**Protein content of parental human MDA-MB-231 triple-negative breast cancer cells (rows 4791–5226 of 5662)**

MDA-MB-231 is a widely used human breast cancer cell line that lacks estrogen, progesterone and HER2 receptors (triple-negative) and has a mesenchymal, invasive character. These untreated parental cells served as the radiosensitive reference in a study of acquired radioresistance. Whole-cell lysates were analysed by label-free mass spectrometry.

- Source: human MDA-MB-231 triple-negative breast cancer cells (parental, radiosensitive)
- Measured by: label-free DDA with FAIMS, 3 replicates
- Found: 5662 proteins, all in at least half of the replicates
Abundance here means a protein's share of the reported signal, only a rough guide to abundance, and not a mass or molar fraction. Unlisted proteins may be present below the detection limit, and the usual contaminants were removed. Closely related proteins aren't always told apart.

| gene | share (ppm) |
| --- | --- |
| SKIC2 | 2.4 |
| RWDD1 | 2.3 |
| LRRC8D | 2.3 |
| EREG | 2.3 |
| DMAC2 | 2.3 |
| TAF2 | 2.3 |
| DHRS1 | 2.3 |
| RPA3 | 2.3 |
| ATRX | 2.3 |
| CARNMT1 | 2.3 |
| TTL | 2.3 |
| HMGCR | 2.3 |
| YTHDC1 | 2.3 |
| MYH6 | 2.3 |
| CYBA | 2.3 |
| PDIA5 | 2.3 |
| TRAF6 | 2.3 |
| MED31 | 2.3 |
| CETN3 | 2.3 |
| EXO1 | 2.3 |
| CIAO3 | 2.3 |
| CAMKMT | 2.3 |
| NSMCE4A | 2.3 |
| C9orf40 | 2.2 |
| NRG1 | 2.2 |
| ZNF451 | 2.2 |
| CBX4 | 2.2 |
| NFIA | 2.2 |
| VAMP2 | 2.2 |
| RNF123 | 2.2 |
| ELMOD2 | 2.2 |
| DNLZ | 2.2 |
| CHAF1A | 2.2 |
| PPP2R5A | 2.2 |
| MEX3D | 2.2 |
| MBD2 | 2.2 |
| CSNK1G2 | 2.2 |
| TCF20 | 2.2 |
| NEU1 | 2.2 |
| CEP135 | 2.2 |
| ANGEL2 | 2.2 |
| TBC1D2B | 2.2 |
| PIP4K2B | 2.2 |
| SETD2 | 2.2 |
| SIN3B | 2.2 |
| FBXO45 | 2.2 |
| LSR | 2.2 |
| ZFAND2B | 2.1 |
| SNX7 | 2.1 |
| GALNT10 | 2.1 |
| PSMD10 | 2.1 |
| TRADD | 2.1 |
| NSD3 | 2.1 |
| HMOX1 | 2.1 |
| PINX1 | 2.1 |
| RIC8B | 2.1 |
| SYTL4 | 2.1 |
| PUS3 | 2.1 |
| CASP9 | 2.1 |
| KIAA1191 | 2.1 |
| BLTP3B | 2.1 |
| ALKBH6 | 2.1 |
| TUSC2 | 2.1 |
| LRCH4 | 2.1 |
| UBE2E1 | 2.1 |
| SEC14L2 | 2.1 |
| TGFBRAP1 | 2.1 |
| PGGT1B | 2.1 |
| CCNY | 2.1 |
| GTSE1 | 2.1 |
| CHP1 | 2.1 |
| MTFR1L | 2.1 |
| PDCL | 2.1 |
| CLIP2 | 2.1 |
| FOXP4 | 2.1 |
| CDT1 | 2.1 |
| CNNM3 | 2.1 |
| SRI | 2.1 |
| A2ML1 | 2.1 |
| VPS11 | 2.1 |
| RRP7A | 2.1 |
| MTPN | 2.1 |
| DVL3 | 2.1 |
| C1GALT1 | 2.1 |
| PHF8 | 2.1 |
| ALDH3A1 | 2 |
| AATF | 2 |
| ATG101 | 2 |
| MSL1 | 2 |
| PGM2L1 | 2 |
| TFE3 | 2 |
| IMPACT | 2 |
| TNS2 | 2 |
| PTPRG | 2 |
| SNX30 | 2 |
| FLAD1 | 2 |
| UTP23 | 2 |
| IFIT1 | 2 |
| LRCH1 | 2 |
| TRIM27 | 2 |
| NEK6 | 2 |
| ARL8A | 2 |
| PRAG1 | 2 |
| GPN3 | 2 |
| ICMT | 2 |
| POLE2 | 2 |
| ARHGAP31 | 2 |
| RPUSD4 | 2 |
| CDH4 | 2 |
| ZFAND3 | 2 |
| BIRC2 | 2 |
| NSMCE2 | 2 |
| UXS1 | 2 |
| CLCN3 | 2 |
| TMPPE | 2 |
| SLC5A6 | 2 |
| CDK13 | 2 |
| MOB1A | 2 |
| DOCK5 | 2 |
| DGCR8 | 2 |
| TLN2 | 2 |
| RHOT1 | 2 |
| NOP53 | 2 |
| SF3B5 | 2 |
| NRM | 2 |
| SPTB | 2 |
| ARMH3 | 2 |
| MFGE8 | 2 |
| PLSCR1 | 1.9 |
| INPP1 | 1.9 |
| PGK2 | 1.9 |
| BLTP2 | 1.9 |
| TBL1X | 1.9 |
| IKBKB | 1.9 |
| TRIM38 | 1.9 |
| RASSF1 | 1.9 |
| NTAN1 | 1.9 |
| ATRAID | 1.9 |
| POP7 | 1.9 |
| ADAT2 | 1.9 |
| SYAP1 | 1.9 |
| PTGIS | 1.9 |
| MYO19 | 1.9 |
| CENPQ | 1.9 |
| CNOT7 | 1.9 |
| INTS10 | 1.9 |
| KIF18B | 1.9 |
| UGCG | 1.9 |
| HECTD3 | 1.9 |
| INO80C | 1.9 |
| UTP6 | 1.9 |
| PTPRK | 1.9 |
| TCF25 | 1.9 |
| CDC42EP4 | 1.9 |
| ARFRP1 | 1.9 |
| ARHGEF26 | 1.9 |
| RFWD3 | 1.9 |
| MMS22L | 1.9 |
| SMARCAL1 | 1.9 |
| PEF1 | 1.9 |
| PRR3 | 1.9 |
| NMNAT1 | 1.8 |
| ACTR6 | 1.8 |
| ABRACL | 1.8 |
| DNAJB2 | 1.8 |
| PPP3CB | 1.8 |
| STEAP1 | 1.8 |
| NDUFA11 | 1.8 |
| PLSCR3 | 1.8 |
| SLC9A1 | 1.8 |
| DCTN5 | 1.8 |
| TOP2B | 1.8 |
| AVEN | 1.8 |
| ADAT3 | 1.8 |
| SELENOS | 1.8 |
| OXR1 | 1.8 |
| DDB2 | 1.8 |
| DES | 1.8 |
| WWTR1 | 1.8 |
| AGTPBP1 | 1.8 |
| PPIAL4A | 1.8 |
| IRAK4 | 1.8 |
| PAXIP1 | 1.8 |
| HACD2 | 1.8 |
| TRIM21 | 1.8 |
| TUT7 | 1.8 |
| NSMCE3 | 1.8 |
| PDK1 | 1.8 |
| ANKRD50 | 1.8 |
| CIAO2A | 1.8 |
| ASF1A | 1.8 |
| AEBP2 | 1.8 |
| CC2D1B | 1.8 |
| DDX59 | 1.7 |
| LMAN2L | 1.7 |
| CYB5R2 | 1.7 |
| RNF31 | 1.7 |
| ANKRD13A | 1.7 |
| GATD1 | 1.7 |
| DNAAF2 | 1.7 |
| ANKRD40 | 1.7 |
| ATG16L1 | 1.7 |
| NUP62 | 1.7 |
| SGF29 | 1.7 |
| TOR3A | 1.7 |
| STAT5B | 1.7 |
| PTPN6 | 1.7 |
| MCM3AP | 1.7 |
| ZNF512 | 1.7 |
| MAGEA2 | 1.7 |
| UXT | 1.7 |
| NUDT12 | 1.7 |
| NOL10 | 1.7 |
| UBB | 1.7 |
| TMEM259 | 1.7 |
| SLIT2 | 1.7 |
| PLCD3 | 1.7 |
| PRR11 | 1.7 |
| SH3BP1 | 1.7 |
| Q6ZSR9 | 1.7 |
| SETD1A | 1.7 |
| RNF14 | 1.7 |
| ZNF416 | 1.7 |
| SMARCA1 | 1.7 |
| VHL | 1.7 |
| VRK3 | 1.6 |
| P3H3 | 1.6 |
| STK32C | 1.6 |
| CROCC | 1.6 |
| KIF20B | 1.6 |
| BET1L | 1.6 |
| UEVLD | 1.6 |
| DNA2 | 1.6 |
| AMDHD2 | 1.6 |
| EYA3 | 1.6 |
| MAOB | 1.6 |
| TMEM65 | 1.6 |
| GAA | 1.6 |
| PJA2 | 1.6 |
| WRN | 1.6 |
| LIMK1 | 1.6 |
| FBXO38 | 1.6 |
| FKBP14 | 1.6 |
| HACD1 | 1.6 |
| LYZ | 1.6 |
| GLT8D1 | 1.6 |
| PTAR1 | 1.6 |
| IQSEC1 | 1.6 |
| MOSPD2 | 1.6 |
| FUCA2 | 1.6 |
| ZSCAN26 | 1.6 |
| WDR89 | 1.6 |
| BAG1 | 1.6 |
| CBLL1 | 1.6 |
| CLMN | 1.6 |
| NCOA3 | 1.6 |
| AGGF1 | 1.6 |
| MBD4 | 1.6 |
| STARD7 | 1.6 |
| ITPR2 | 1.6 |
| THOC5 | 1.6 |
| MYEF2 | 1.6 |
| PDPK1 | 1.5 |
| DIP2A | 1.5 |
| TXNDC15 | 1.5 |
| SLC23A2 | 1.5 |
| SH3D19 | 1.5 |
| MSRB2 | 1.5 |
| ZNF22 | 1.5 |
| PHKB | 1.5 |
| RECQL5 | 1.5 |
| SMG6 | 1.5 |
| NME6 | 1.5 |
| GALK2 | 1.5 |
| NOCT | 1.5 |
| ENC1 | 1.5 |
| EXOG | 1.5 |
| SLC25A17 | 1.5 |
| ZFP36L2 | 1.5 |
| CEP192 | 1.5 |
| FBXO3 | 1.5 |
| RCHY1 | 1.5 |
| MTG2 | 1.5 |
| KIRREL1 | 1.5 |
| RBM34 | 1.5 |
| MUL1 | 1.5 |
| PCNT | 1.5 |
| FAM76B | 1.5 |
| TGS1 | 1.5 |
| NPRL2 | 1.5 |
| UNC119 | 1.5 |
| PHRF1 | 1.5 |
| ZNF462 | 1.5 |
| POLE4 | 1.5 |
| LDB1 | 1.5 |
| PDE4DIP | 1.5 |
| HEATR5B | 1.5 |
| TXNIP | 1.5 |
| KLC4 | 1.5 |
| MTIF3 | 1.5 |
| ZFTRAF1 | 1.5 |
| INTS8 | 1.5 |
| KMT2B | 1.4 |
| RAD54L2 | 1.4 |
| SPG7 | 1.4 |
| ARF3 | 1.4 |
| ARL6 | 1.4 |
| PRXL2B | 1.4 |
| DTWD1 | 1.4 |
| KLHL11 | 1.4 |
| ZNF592 | 1.4 |
| BNIP3 | 1.4 |
| TBC1D17 | 1.4 |
| MIS18A | 1.4 |
| C2orf69 | 1.4 |
| DTX3L | 1.4 |
| CAMK1 | 1.4 |
| MAD2L2 | 1.4 |
| AKT3 | 1.4 |
| BCL7C | 1.4 |
| LRRC41 | 1.4 |
| BRCA2 | 1.4 |
| ALDH4A1 | 1.4 |
| CNIH1 | 1.4 |
| ORAI1 | 1.4 |
| MAPKAP1 | 1.4 |
| ZNF131 | 1.4 |
| CPT2 | 1.4 |
| TSC22D4 | 1.4 |
| UCK1 | 1.4 |
| GMFG | 1.4 |
| RPUSD3 | 1.4 |
| HOMER1 | 1.4 |
| NCKAP5L | 1.4 |
| DPAGT1 | 1.4 |
| KIF1B | 1.4 |
| METTL9 | 1.4 |
| SMG7 | 1.3 |
| CLASRP | 1.3 |
| PEAK1 | 1.3 |
| DLG3 | 1.3 |
| MACO1 | 1.3 |
| HELZ | 1.3 |
| BCR | 1.3 |
| ATOX1 | 1.3 |
| LPCAT2 | 1.3 |
| GRPEL2 | 1.3 |
| CENPE | 1.3 |
| MIPEP | 1.3 |
| VIRMA | 1.3 |
| PSTPIP2 | 1.3 |
| PSEN1 | 1.3 |
| COA1 | 1.3 |
| ARHGAP10 | 1.3 |
| FAM210B | 1.3 |
| PPOX | 1.3 |
| IL1RAP | 1.3 |
| SNX33 | 1.3 |
| TPRG1L | 1.3 |
| TAF9B | 1.3 |
| FERMT3 | 1.3 |
| MPHOSPH10 | 1.3 |
| CDC40 | 1.3 |
| GNPDA2 | 1.3 |
| PHKA2 | 1.3 |
| AGMAT | 1.3 |
| POT1 | 1.3 |
| BACH1 | 1.3 |
| ST7 | 1.3 |
| MCM10 | 1.3 |
| AFM | 1.3 |
| RB1CC1 | 1.3 |
| HERC1 | 1.3 |
| FTH1 | 1.3 |
| ACADS | 1.3 |
| KIDINS220 | 1.3 |
| DMAC2L | 1.3 |
| PAK1IP1 | 1.2 |
| CNOT4 | 1.2 |
| ZBTB11 | 1.2 |
| RMDN2 | 1.2 |
| ARL5B | 1.2 |
| BNIP2 | 1.2 |
| RXRA | 1.2 |
| SHROOM1 | 1.2 |
| PRKAG2 | 1.2 |
| SENP6 | 1.2 |
| HDHD2 | 1.2 |
| HIVEP1 | 1.2 |
| UVRAG | 1.2 |
| DPY19L1 | 1.2 |
| PNPLA2 | 1.2 |
| FKBP9 | 1.2 |
| ZFYVE27 | 1.2 |
| FZD7 | 1.2 |
| MAP4K3 | 1.2 |
| ISOC1 | 1.2 |
| EXT1 | 1.2 |
| SH3BP5L | 1.2 |
| GABARAP | 1.2 |
| ARNT | 1.2 |
| SLC41A3 | 1.2 |
| LDAH | 1.2 |
| NIPBL | 1.2 |
| TEX10 | 1.2 |
| URB1 | 1.2 |
| PRUNE1 | 1.2 |
| B4GALT5 | 1.2 |
| GPR180 | 1.2 |
| TSPAN14 | 1.2 |
| JAK1 | 1.2 |
| SIK3 | 1.2 |
| COMMD9 | 1.2 |
| DCUN1D4 | 1.2 |
| MAP3K2 | 1.2 |
| HSD17B7 | 1.2 |
| BCL2L13 | 1.2 |
| NVL | 1.2 |
| OTUD7B | 1.2 |
| KYAT1 | 1.1 |
| MTMR4 | 1.1 |
| NAT14 | 1.1 |
| DHTKD1 | 1.1 |
| EDEM3 | 1.1 |
| AFF4 | 1.1 |
| TUBGCP6 | 1.1 |
| CHD9 | 1.1 |
| NOL9 | 1.1 |
| NFIB | 1.1 |
| RHOBTB3 | 1.1 |
| TRDMT1 | 1.1 |
| GALNT6 | 1.1 |
| GARRE1 | 1.1 |
| DROSHA | 1.1 |
| ACSS3 | 1.1 |
| STARD13 | 1.1 |